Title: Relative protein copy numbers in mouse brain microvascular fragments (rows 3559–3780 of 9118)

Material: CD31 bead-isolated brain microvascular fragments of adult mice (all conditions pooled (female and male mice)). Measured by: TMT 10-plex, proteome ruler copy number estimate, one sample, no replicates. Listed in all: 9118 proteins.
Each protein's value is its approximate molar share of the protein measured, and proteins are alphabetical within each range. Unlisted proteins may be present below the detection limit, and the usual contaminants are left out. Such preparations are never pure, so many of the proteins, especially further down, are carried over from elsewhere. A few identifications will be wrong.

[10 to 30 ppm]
  Abcd4 (Lysosomal cobalamin transporter ABCD4)
  Abi2 (Abl interactor 2)
  Acad10 (Acyl-CoA dehydrogenase family member 10)
  Acad11 (acyl-Coenzyme A dehydrogenase family, member 11)
  Acad12 (acyl-Coenzyme A dehydrogenase family, member 12)
  Adap1 (ArfGAP with dual PH domains 1)
  Adck5 (aarF domain containing kinase 5)
  Adi1 (Acireductone dioxygenase)
  Agpat1 (1-acylglycerol-3-phosphate O-acyltransferase 1 (lysophosphatidic acid acyltransferase, alpha))
  Aip (AH receptor-interacting protein)
  Akap13 (A-kinase anchor protein 13)
  Aldoart2 (aldolase 1 A, retrogene 2)
  Alg11 (GDP-Man:Man(3)GlcNAc(2)-PP-Dol alpha-1,2-mannosyltransferase)
  Apba1 (Amyloid-beta A4 precursor protein-binding family A member 1)
  Arhgef15 (Rho guanine nucleotide exchange factor 15)
  Arl2bp (ADP-ribosylation factor-like protein 2-binding protein)
  Atxn2l (Ataxin-2-like protein)
  Baiap2 (BAR/IMD domain-containing adapter protein 2)
  BC005624 (Splicing factor C9orf78 homolog)
  Bckdhb (2-oxoisovalerate dehydrogenase subunit beta, mitochondrial)
  Capn5 (Calpain-5)
  Carnmt1 (Carnosine N-methyltransferase)
  Cbln1 (Cerebellin-1)
  Ccdc167 (coiled-coil domain containing 167)
  Ccdc6 (Coiled-coil domain-containing protein 6)
  Cetn2 (centrin 2)
  Chchd3 (MICOS complex subunit Mic19)
  Chtop (Chromatin target of PRMT1 protein)
  Clcn4 (chloride channel, voltage-sensitive 4)
  Cln5 (Bis(monoacylglycero)phosphate synthase CLN5)
  Clpb (Mitochondrial disaggregase)
  Cnot11 (CCR4-NOT transcription complex subunit 11)
  Col6a3 (collagen, type VI, alpha 3)
  Cops7b (COP9 signalosome complex subunit 7b)
  Cox4i2 (Cytochrome c oxidase subunit 4 isoform 2, mitochondrial)
  Cplx2 (Complexin-2)
  Cpne8 (Copine-8)
  Crlf3 (Cytokine receptor-like factor 3)
  Crnkl1 (Crooked neck-like protein 1)
  Cryab (Alpha-crystallin B chain)
  Cstf3 (Cleavage stimulation factor subunit 3)
  Cwc15 (Spliceosome-associated protein CWC15 homolog)
  D17h6s53e (Uncharacterized protein C6orf47 homolog)
  Dctn5 (Dynactin subunit 5)
  Dcun1d3 (DCN1-like protein 3)
  Ddx56 (Probable ATP-dependent RNA helicase DDX56)
  Def6 (differentially expressed in FDCP 6)
  Dhx35 (DEAH (Asp-Glu-Ala-His) box polypeptide 35)
  Dnajb12 (DnaJ homolog subfamily B member 12)
  Dnajc1 (DnaJ homolog subfamily C member 1)
  Dock4 (dedicator of cytokinesis 4)
  Dock8 (Dedicator of cytokinesis protein 8)
  Dtd2 (D-aminoacyl-tRNA deacylase 2)
  Dtnbp1 (dystrobrevin binding protein 1)
  Dus2 (tRNA-dihydrouridine(20) synthase [NAD(P)+]-like)
  Dus3l (dihydrouridine synthase 3-like (S. cerevisiae))
  Dusp22 (Dual specificity protein phosphatase 22)
  E130311K13Rik (Protein C3orf33 homolog)
  Ebf1 (early B cell factor 1)
  Eed (Polycomb protein EED)
  Efnb2 (Ephrin-B2)
  Eif2b3 (eukaryotic translation initiation factor 2B, subunit 3)
  Eif2b4 (Translation initiation factor eIF2B subunit delta)
  Enpp2 (Autotaxin)
  Epm2aip1 (EPM2A-interacting protein 1)
  Ermp1 (Endoplasmic reticulum metallopeptidase 1)
  Fah (Fumarylacetoacetase)
  Fam133b (family with sequence similarity 133, member B)
  Fam91a1 (Protein FAM91A1)
  Far1 (Fatty acyl-CoA reductase 1)
  Fbxl18 (F-box and leucine-rich repeat protein 18)
  Fip1l1 (Pre-mRNA 3'-end-processing factor FIP1)
  Fkbp15 (FK506-binding protein 15)
  Flii (Protein flightless-1 homolog)
  Fundc1 (FUN14 domain-containing protein 1)
  Galnt10 (Polypeptide N-acetylgalactosaminyltransferase 10)
  Galnt2 (Polypeptide N-acetylgalactosaminyltransferase 2)
  Gatad2a (GATA zinc finger domain containing 2A)
  Gcn1 (Stalled ribosome sensor GCN1)
  Gcsh (Glycine cleavage system H protein, mitochondrial)
  Git2 (ARF GTPase-activating protein GIT2)
  Gja4 (Gap junction alpha-4 protein)
  Glmp (Glycosylated lysosomal membrane protein)
  Gna12 (Guanine nucleotide-binding protein subunit alpha-12)
  Gpkow (G-patch domain and KOW motifs-containing protein)
  Gpld1 (glycosylphosphatidylinositol specific phospholipase D1)
  Gpr89 (Golgi pH regulator)
  H2-T23 (H-2 class I histocompatibility antigen, D-37 alpha chain)
  Hspa13 (Heat shock 70 kDa protein 13)
  Ighv1-31 (immunoglobulin heavy variable 1-31)
  Ikbkb (inhibitor of kappaB kinase beta)
  Impact (Protein IMPACT)
  Ing4 (Inhibitor of growth protein 4)
  Inpp5d (Phosphatidylinositol 3,4,5-trisphosphate 5-phosphatase 1)
  Inppl1 (Phosphatidylinositol 3,4,5-trisphosphate 5-phosphatase 2)
  Irak4 (interleukin-1 receptor-associated kinase 4)
  Jak1 (Janus kinase 1)
  Jrkl (Jerky protein homolog-like)
  Kdelr1 (ER lumen protein-retaining receptor 1)
  Kdm2b (lysine (K)-specific demethylase 2B)
  Keap1 (Kelch-like ECH-associated protein 1)
  Khk (ketohexokinase)
  Kif26a (Kinesin-like protein KIF26A)
  Klf12 (Krueppel-like factor 12)
  Krr1 (KRR1 small subunit processome component homolog)
  L3hypdh (Trans-L-3-hydroxyproline dehydratase)
  Lars2 (Probable leucine--tRNA ligase, mitochondrial)
  Llgl1 (LLGL1 scribble cell polarity complex component)
  Lrp8 (low density lipoprotein receptor-related protein 8, apolipoprotein e receptor)
  Mad1l1 (Mitotic spindle assembly checkpoint protein MAD1)
  Man2b1 (Lysosomal alpha-mannosidase)
  Mapk14 (Mitogen-activated protein kinase 14)
  Micu2 (Calcium uptake protein 2, mitochondrial)
  Mif4gd (MIF4G domain containing)
  Mocs3 (Adenylyltransferase and sulfurtransferase MOCS3)
  Morf4l1 (Mortality factor 4-like protein 1)
  Mrpl10 (Large ribosomal subunit protein uL10m)
  Mrpl19 (Large ribosomal subunit protein bL19m)
  Mrpl24 (Large ribosomal subunit protein uL24m)
  Mrpl44 (Large ribosomal subunit protein mL44)
  Mthfr (Methylenetetrahydrofolate reductase (NADPH))
  Mthfs (5-formyltetrahydrofolate cyclo-ligase)
  Mthfsl (5, 10-methenyltetrahydrofolate synthetase-like)
  Mtnd1 (NADH-ubiquinone oxidoreductase chain 1)
  Mtres1 (Mitochondrial transcription rescue factor 1)
  Myo1f (myosin IF)
  Naglu (alpha-N-acetylglucosaminidase (Sanfilippo disease IIIB))
  Ncbp3 (Nuclear cap-binding protein subunit 3)
  Ndufaf2 (NADH dehydrogenase [ubiquinone] 1 alpha subcomplex assembly factor 2)
  Necap1 (Adaptin ear-binding coat-associated protein 1)
  Nemf (Ribosome quality control complex subunit NEMF)
  Nfyb (Nuclear transcription factor Y subunit beta)
  Ngly1 (Peptide-N(4)-(N-acetyl-beta-glucosaminyl)asparagine amidase)
  Npdc1 (neural proliferation, differentiation and control 1)
  Nt5dc3 (5'-nucleotidase domain-containing protein 3)
  Nudt4 (Diphosphoinositol polyphosphate phosphohydrolase 2)
  Nup160 (Nuclear pore complex protein Nup160)
  Nxt1 (NTF2-related export protein 1)
  Oma1 (Metalloendopeptidase OMA1, mitochondrial)
  Osbpl8 (Oxysterol-binding protein-related protein 8)
  Oxnad1 (Oxidoreductase NAD-binding domain-containing protein 1)
  Oxr1 (Oxidation resistance protein 1)
  Pafah1b2 (Platelet-activating factor acetylhydrolase IB subunit alpha2)
  Pals2 (Protein PALS2)
  Papola (Poly(A) polymerase alpha)
  Pcif1 (mRNA (2'-O-methyladenosine-N(6)-)-methyltransferase)
  Pcyox1l (Prenylcysteine oxidase 1-like)
  Pde4d (3',5'-cyclic-AMP phosphodiesterase 4D)
  Pex3 (Peroxisomal biogenesis factor 3)
  Phf6 (PHD finger protein 6)
  Pigu (GPI-anchor transamidase component PIGU)
  Pitpnm1 (Membrane-associated phosphatidylinositol transfer protein 1)
  Pld1 (phospholipase D1)
  Pmm1 (Phosphomannomutase 1)
  Polr2a (polymerase (RNA) II (DNA directed) polypeptide A)
  Ppp1r18 (Phostensin)
  Ppp3ca (Protein phosphatase 3 catalytic subunit alpha)
  Ppt2 (palmitoyl-protein thioesterase 2)
  Prp4k (Serine/threonine-protein kinase PRP4 homolog)
  Ptp4a2 (Protein tyrosine phosphatase type IVA 2)
  Pus1 (Pseudouridylate synthase 1 homolog)
  Pus10 (tRNA pseudouridine synthase Pus10)
  Pzp (Pregnancy zone protein)
  Rab3b (Ras-related protein Rab-3B)
  Rab3gap1 (Rab3 GTPase-activating protein catalytic subunit)
  Rabif (Guanine nucleotide exchange factor MSS4)
  Rasgrp2 (RAS guanyl-releasing protein 2)
  Rbfox2 (RNA binding protein fox-1 homolog 2)
  Rbpms (RNA binding protein gene with multiple splicing)
  Rcsd1 (CapZ-interacting protein)
  Ripk1 (Receptor-interacting serine/threonine-protein kinase 1)
  Rnf14 (E3 ubiquitin-protein ligase RNF14)
  Rnf20 (E3 ubiquitin-protein ligase BRE1A)
  Rnf40 (E3 ubiquitin-protein ligase BRE1B)
  Rpe (Ribulose-phosphate 3-epimerase)
  Scfd2 (Sec1 family domain-containing protein 2)
  Sec24b (Sec24 related gene family, member B (S. cerevisiae))
  Selenos (selenoprotein S)
  Serpina1c (serine (or cysteine) peptidase inhibitor, clade A, member 1C)
  Serpina1d (Alpha-1-antitrypsin 1-4)
  Serpine2 (Glia-derived nexin)
  Slc19a3 (Thiamine transporter 2)
  Slc27a4 (Long-chain fatty acid transport protein 4)
  Slc37a4 (solute carrier family 37 (glucose-6-phosphate transporter), member 4)
  Slco2b1 (Solute carrier organic anion transporter family member 2B1)
  Smad5 (Mothers against decapentaplegic homolog 5)
  Sppl2a (signal peptide peptidase like 2A)
  St3gal5 (ST3 beta-galactoside alpha-2,3-sialyltransferase 5)
  Stag2 (Cohesin subunit SA-2)
  Stard10 (START domain-containing protein 10)
  Stard3nl (STARD3 N-terminal-like protein)
  Stat6 (Signal transducer and transcription activator 6)
  Stk4 (Serine/threonine-protein kinase 4)
  Stub1 (E3 ubiquitin-protein ligase CHIP)
  Stx17 (Syntaxin-17)
  Stxbp5 (syntaxin binding protein 5 (tomosyn))
  Supv3l1 (ATP-dependent RNA helicase SUPV3L1, mitochondrial)
  Syt11 (synaptotagmin XI)
  Syt12 (Synaptotagmin-12)
  Syt2 (synaptotagmin II)
  Tada1 (Transcriptional adapter 1)
  Tbc1d22a (TBC1 domain family member 22A)
  Tbxas1 (Thromboxane-A synthase)
  Timm29 (Mitochondrial import inner membrane translocase subunit Tim29)
  Tmco1 (Calcium load-activated calcium channel)
  Tmem14c (Transmembrane protein 14C)
  Tnfsf10 (Tumor necrosis factor ligand superfamily member 10)
  Tnks1bp1 (182 kDa tankyrase-1-binding protein)
  Trim3 (tripartite motif-containing 3)
  Trim34a (E3 ubiquitin-protein ligase TRIM34A)
  Tusc3 (Dolichyl-diphosphooligosaccharide--protein glycosyltransferase subunit TUSC3)
  Tut7 (terminal uridylyl transferase 7)
  Tyw5 (tRNA wybutosine-synthesizing protein 5)
  Ubap2l (Ubiquitin-associated protein 2-like)
  Usp4 (Ubiquitin carboxyl-terminal hydrolase 4)
  Vangl1 (Vang-like protein 1)
  Vmp1 (Vacuole membrane protein 1)
  Vps26c (Vacuolar protein sorting-associated protein 26C)
  Vps28 (Vacuolar protein sorting-associated protein 28 homolog)
  Wbp2 (WW domain-binding protein 2)
  Wdr18 (WD repeat-containing protein 18)
  Yars2 (Tyrosine--tRNA ligase, mitochondrial)